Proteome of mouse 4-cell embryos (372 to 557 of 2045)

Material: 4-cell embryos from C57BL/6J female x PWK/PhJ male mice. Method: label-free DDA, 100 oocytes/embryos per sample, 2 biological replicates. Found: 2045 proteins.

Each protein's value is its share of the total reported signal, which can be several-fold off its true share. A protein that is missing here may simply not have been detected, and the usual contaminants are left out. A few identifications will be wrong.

{"symbol": "Scfd1", "accession": "Q8BRF7", "share (%)": 0.023}
{"symbol": "Arcn1", "accession": "Q5XJY5", "share (%)": 0.023}
{"symbol": "Myo5b", "accession": "P21271", "share (%)": 0.023}
{"symbol": "Rhot1", "accession": "Q8BG51", "share (%)": 0.023}
{"symbol": "Dnaja1", "accession": "P63037", "share (%)": 0.023}
{"symbol": "Btf3l4", "accession": "Q9CQH7", "share (%)": 0.023}
{"symbol": "Ndufa4", "accession": "Q62425", "share (%)": 0.023}
{"symbol": "Ube2n", "accession": "P61089", "share (%)": 0.023}
{"symbol": "Lrrc47", "accession": "Q505F5", "share (%)": 0.022}
{"symbol": "Hnrnpk", "accession": "P61979", "share (%)": 0.022}
{"symbol": "Iars1", "accession": "Q8BU30", "share (%)": 0.022}
{"symbol": "Copg1", "accession": "Q9QZE5", "share (%)": 0.022}
{"symbol": "Mtco2", "accession": "P00405", "share (%)": 0.022}
{"symbol": "Pafah1b3", "accession": "Q61205", "share (%)": 0.022}
{"symbol": "Tufm", "accession": "Q8BFR5", "share (%)": 0.022}
{"symbol": "Aco2", "accession": "Q99KI0", "share (%)": 0.022}
{"symbol": "Polr2g", "accession": "P62488", "share (%)": 0.022}
{"symbol": "Myl12b/Myl9", "accession": "Q3THE2", "share (%)": 0.022}
{"symbol": "Pfdn6", "accession": "Q03958", "share (%)": 0.022}
{"symbol": "Pdhb", "accession": "Q9D051", "share (%)": 0.021}
{"symbol": "Pc", "accession": "Q05920", "share (%)": 0.021}
{"symbol": "Qdpr", "accession": "Q8BVI4", "share (%)": 0.021}
{"symbol": "Pabpc1", "accession": "P29341", "share (%)": 0.021}
{"symbol": "Cox5a", "accession": "P12787", "share (%)": 0.021}
{"symbol": "Fkbp4", "accession": "P30416", "share (%)": 0.021}
{"symbol": "Psma5", "accession": "Q9Z2U1", "share (%)": 0.021}
{"symbol": "Tubb2a", "accession": "Q7TMM9", "share (%)": 0.021}
{"symbol": "Tpmt", "accession": "O55060", "share (%)": 0.021}
{"symbol": "Tcl1b3", "accession": "P56842", "share (%)": 0.021}
{"symbol": "Ddi2", "accession": "A2ADY9", "share (%)": 0.021}
{"symbol": "Kdm2b", "accession": "Q6P1G2", "share (%)": 0.021}
{"symbol": "Adh5", "accession": "P28474", "share (%)": 0.021}
{"symbol": "Psmf1", "accession": "Q8BHL8", "share (%)": 0.021}
{"symbol": "Ehd4", "accession": "Q9EQP2", "share (%)": 0.021}
{"symbol": "Ktn1", "accession": "Q61595", "share (%)": 0.02}
{"symbol": "Scp2", "accession": "P32020", "share (%)": 0.02}
{"symbol": "Apoo", "accession": "Q9DCZ4", "share (%)": 0.02}
{"symbol": "Nceh1", "accession": "Q8BLF1", "share (%)": 0.02}
{"symbol": "Pgm2l1", "accession": "Q8CAA7", "share (%)": 0.02}
{"symbol": "Ddx1", "accession": "Q91VR5", "share (%)": 0.02}
{"symbol": "Tubb3", "accession": "Q9ERD7", "share (%)": 0.02}
{"symbol": "Lamp1", "accession": "P11438", "share (%)": 0.02}
{"symbol": "Sdha", "accession": "Q8K2B3", "share (%)": 0.02}
{"symbol": "Dcakd", "accession": "Q8BHC4", "share (%)": 0.02}
{"symbol": "Ganab", "accession": "Q8BHN3", "share (%)": 0.02}
{"symbol": "Psmd9", "accession": "Q9CR00", "share (%)": 0.02}
{"symbol": "Grhpr", "accession": "Q91Z53", "share (%)": 0.02}
{"symbol": "Usp15", "accession": "Q8R5H1", "share (%)": 0.02}
{"symbol": "Get3", "accession": "O54984", "share (%)": 0.02}
{"symbol": "Itsn2", "accession": "Q9Z0R6", "share (%)": 0.02}
{"symbol": "Hnrnpa1", "accession": "P49312", "share (%)": 0.02}
{"symbol": "Cdc42", "accession": "P60766", "share (%)": 0.02}
{"symbol": "Gcat", "accession": "O88986", "share (%)": 0.02}
{"symbol": "Cyb5b", "accession": "Q9CQX2", "share (%)": 0.019}
{"symbol": "Atp5pd", "accession": "Q9DCX2", "share (%)": 0.019}
{"symbol": "Ctps2", "accession": "P70303", "share (%)": 0.019}
{"symbol": "Mapre2", "accession": "Q8R001", "share (%)": 0.019}
{"symbol": "Tmed10", "accession": "Q9D1D4", "share (%)": 0.019}
{"symbol": "Anp32b", "accession": "Q9EST5", "share (%)": 0.019}
{"symbol": "Plin3", "accession": "Q9DBG5", "share (%)": 0.019}
{"symbol": "Lsm2", "accession": "O35900", "share (%)": 0.018}
{"symbol": "Rpl4", "accession": "Q9D8E6", "share (%)": 0.018}
{"symbol": "Banf1", "accession": "O54962", "share (%)": 0.018}
{"symbol": "Me2", "accession": "Q99KE1", "share (%)": 0.018}
{"symbol": "Ipo9", "accession": "Q91YE6", "share (%)": 0.018}
{"symbol": "Tbca", "accession": "P48428", "share (%)": 0.018}
{"symbol": "Rmdn3", "accession": "Q3UJU9", "share (%)": 0.018}
{"symbol": "Cdv3", "accession": "Q4VAA2", "share (%)": 0.018}
{"symbol": "Creld2", "accession": "Q9CYA0", "share (%)": 0.018}
{"symbol": "Ppp2ca", "accession": "P63330", "share (%)": 0.018}
{"symbol": "Rab5c", "accession": "P35278", "share (%)": 0.018}
{"symbol": "Ranbp1", "accession": "P34022", "share (%)": 0.018}
{"symbol": "Tnpo1", "accession": "Q8BFY9", "share (%)": 0.018}
{"symbol": "Cdk1", "accession": "P11440", "share (%)": 0.018}
{"symbol": "Iqgap2", "accession": "Q3UQ44", "share (%)": 0.018}
{"symbol": "Rack1", "accession": "P68040", "share (%)": 0.018}
{"symbol": "Srm", "accession": "Q64674", "share (%)": 0.018}
{"symbol": "Psmd11", "accession": "Q8BG32", "share (%)": 0.018}
{"symbol": "Diaph1", "accession": "O08808", "share (%)": 0.017}
{"symbol": "Ddt", "accession": "O35215", "share (%)": 0.017}
{"symbol": "Mtpn", "accession": "P62774", "share (%)": 0.017}
{"symbol": "Vamp7", "accession": "P70280", "share (%)": 0.017}
{"symbol": "Timm44", "accession": "O35857", "share (%)": 0.017}
{"symbol": "Mapre1", "accession": "Q61166", "share (%)": 0.017}
{"symbol": "Fam151a", "accession": "Q8QZW3", "share (%)": 0.017}
{"symbol": "Psmc2", "accession": "P46471", "share (%)": 0.017}
{"symbol": "Xpo7", "accession": "Q9EPK7", "share (%)": 0.017}
{"symbol": "Vps26a", "accession": "P40336", "share (%)": 0.017}
{"symbol": "Qars1", "accession": "Q8BML9", "share (%)": 0.017}
{"symbol": "Pgm1", "accession": "Q9D0F9", "share (%)": 0.017}
{"symbol": "Etfa", "accession": "Q99LC5", "share (%)": 0.017}
{"symbol": "Cox7a2", "accession": "P48771", "share (%)": 0.017}
{"symbol": "Vbp1", "accession": "P61759", "share (%)": 0.017}
{"symbol": "Chchd3", "accession": "Q9CRB9", "share (%)": 0.017}
{"symbol": "Rps2", "accession": "P25444", "share (%)": 0.017}
{"symbol": "Atg5", "accession": "Q99J83", "share (%)": 0.017}
{"symbol": "Capzb", "accession": "P47757", "share (%)": 0.017}
{"symbol": "Kgd4", "accession": "Q9CQX8", "share (%)": 0.017}
{"symbol": "Aimp1", "accession": "P31230", "share (%)": 0.017}
{"symbol": "Igbp1", "accession": "Q61249", "share (%)": 0.017}
{"symbol": "Psmc3", "accession": "O88685", "share (%)": 0.017}
{"symbol": "Gmps", "accession": "Q3THK7", "share (%)": 0.017}
{"symbol": "Eef2k", "accession": "O08796", "share (%)": 0.016}
{"symbol": "Acp1", "accession": "Q9D358", "share (%)": 0.016}
{"symbol": "Atp1a1", "accession": "Q8VDN2", "share (%)": 0.016}
{"symbol": "Napa", "accession": "Q9DB05", "share (%)": 0.016}
{"symbol": "Pdzk1", "accession": "Q9JIL4", "share (%)": 0.016}
{"symbol": "Actr2", "accession": "P61161", "share (%)": 0.016}
{"symbol": "Hnrnpa2b1", "accession": "O88569", "share (%)": 0.016}
{"symbol": "Dlgap4", "accession": "B1AZP2", "share (%)": 0.016}
{"symbol": "Hpcal1", "accession": "P62748", "share (%)": 0.016}
{"symbol": "Ube2m", "accession": "P61082", "share (%)": 0.016}
{"symbol": "Dnajb4", "accession": "Q9D832", "share (%)": 0.016}
{"symbol": "Pgls", "accession": "Q9CQ60", "share (%)": 0.016}
{"symbol": "Eci1", "accession": "P42125", "share (%)": 0.016}
{"symbol": "Tacc2", "accession": "Q9JJG0", "share (%)": 0.016}
{"symbol": "Tm9sf2", "accession": "P58021", "share (%)": 0.016}
{"symbol": "Trim28", "accession": "Q62318", "share (%)": 0.016}
{"symbol": "Eif4e3", "accession": "Q9DBB5", "share (%)": 0.016}
{"symbol": "Atp5po", "accession": "Q9DB20", "share (%)": 0.016}
{"symbol": "Glud1", "accession": "P26443", "share (%)": 0.016}
{"symbol": "Psmc1", "accession": "P62192", "share (%)": 0.016}
{"symbol": "Hnrnpa3", "accession": "Q8BG05", "share (%)": 0.016}
{"symbol": "Cap1", "accession": "P40124", "share (%)": 0.016}
{"symbol": "Lman2", "accession": "Q9DBH5", "share (%)": 0.016}
{"symbol": "Nans", "accession": "Q99J77", "share (%)": 0.016}
{"symbol": "Gnai2", "accession": "P08752", "share (%)": 0.015}
{"symbol": "Oog1", "accession": "E9Q5G7", "share (%)": 0.015}
{"symbol": "Afdn", "accession": "Q9QZQ1", "share (%)": 0.015}
{"symbol": "Gbe1", "accession": "Q9D6Y9", "share (%)": 0.015}
{"symbol": "Capza1", "accession": "P47753", "share (%)": 0.015}
{"symbol": "Zp3", "accession": "P10761", "share (%)": 0.015}
{"symbol": "Psma6", "accession": "Q9QUM9", "share (%)": 0.015}
{"symbol": "Stat3", "accession": "P42227", "share (%)": 0.015}
{"symbol": "Lrrc40", "accession": "Q9CRC8", "share (%)": 0.015}
{"symbol": "Letm1", "accession": "Q9Z2I0", "share (%)": 0.015}
{"symbol": "Clybl", "accession": "Q8R4N0", "share (%)": 0.015}
{"symbol": "Sars1", "accession": "P26638", "share (%)": 0.015}
{"symbol": "Chchd6", "accession": "Q91VN4", "share (%)": 0.015}
{"symbol": "Dnaja3", "accession": "Q99M87", "share (%)": 0.015}
{"symbol": "Gys1", "accession": "Q9Z1E4", "share (%)": 0.015}
{"symbol": "Pfdn1", "accession": "Q9CWM4", "share (%)": 0.015}
{"symbol": "Echs1", "accession": "Q8BH95", "share (%)": 0.015}
{"symbol": "Zw10", "accession": "O54692", "share (%)": 0.015}
{"symbol": "Nup93", "accession": "Q8BJ71", "share (%)": 0.015}
{"symbol": "Usp7", "accession": "Q6A4J8", "share (%)": 0.015}
{"symbol": "Cyb5a", "accession": "P56395", "share (%)": 0.015}
{"symbol": "Tcl1b1", "accession": "P56840", "share (%)": 0.015}
{"symbol": "Rhoa", "accession": "Q9QUI0", "share (%)": 0.015}
{"symbol": "Rpl31", "accession": "P62900", "share (%)": 0.015}
{"symbol": "Lrrc59", "accession": "Q922Q8", "share (%)": 0.014}
{"symbol": "Mthfd1l", "accession": "Q3V3R1", "share (%)": 0.014}
{"symbol": "Rragc", "accession": "Q99K70", "share (%)": 0.014}
{"symbol": "Lsm5", "accession": "P62322", "share (%)": 0.014}
{"symbol": "Psmc6", "accession": "P62334", "share (%)": 0.014}
{"symbol": "Cltb", "accession": "Q6IRU5", "share (%)": 0.014}
{"symbol": "Sec31a", "accession": "Q3UPL0", "share (%)": 0.014}
{"symbol": "Fkbp1a", "accession": "P26883", "share (%)": 0.014}
{"symbol": "Hibadh", "accession": "Q99L13", "share (%)": 0.014}
{"symbol": "Rac1/Rac3/Rac2", "accession": "P63001", "share (%)": 0.014}
{"symbol": "Slc25a15", "accession": "Q9WVD5", "share (%)": 0.014}
{"symbol": "Gk", "accession": "Q64516", "share (%)": 0.014}
{"symbol": "Mms19", "accession": "Q9D071", "share (%)": 0.014}
{"symbol": "Arpc2", "accession": "Q9CVB6", "share (%)": 0.014}
{"symbol": "Chdh", "accession": "Q8BJ64", "share (%)": 0.014}
{"symbol": "Psma2", "accession": "P49722", "share (%)": 0.014}
{"symbol": "Adsl", "accession": "P54822", "share (%)": 0.014}
{"symbol": "Rpl12", "accession": "P35979", "share (%)": 0.014}
{"symbol": "Psmd1", "accession": "Q3TXS7", "share (%)": 0.014}
{"symbol": "Hars1", "accession": "Q61035", "share (%)": 0.014}
{"symbol": "Pdha1", "accession": "P35486", "share (%)": 0.014}
{"symbol": "Ruvbl2", "accession": "Q9WTM5", "share (%)": 0.014}
{"symbol": "Slc25a3", "accession": "Q8VEM8", "share (%)": 0.013}
{"symbol": "Clpb", "accession": "Q60649", "share (%)": 0.013}
{"symbol": "Rps3a", "accession": "P97351", "share (%)": 0.013}
{"symbol": "Capza2", "accession": "P47754", "share (%)": 0.013}
{"symbol": "Ruvbl1", "accession": "P60122", "share (%)": 0.013}
{"symbol": "Rpl7", "accession": "P14148", "share (%)": 0.013}
{"symbol": "Rps8", "accession": "P62242", "share (%)": 0.013}
{"symbol": "Ubfd1", "accession": "Q78JW9", "share (%)": 0.013}
{"symbol": "Csnk2a1", "accession": "Q60737", "share (%)": 0.013}
{"symbol": "Cmpk1", "accession": "Q9DBP5", "share (%)": 0.013}
{"symbol": "Strap", "accession": "Q9Z1Z2", "share (%)": 0.013}
{"symbol": "Parl", "accession": "Q5XJY4", "share (%)": 0.013}
{"symbol": "Atp5f1c", "accession": "Q91VR2", "share (%)": 0.013}
{"symbol": "Npepps", "accession": "Q11011", "share (%)": 0.013}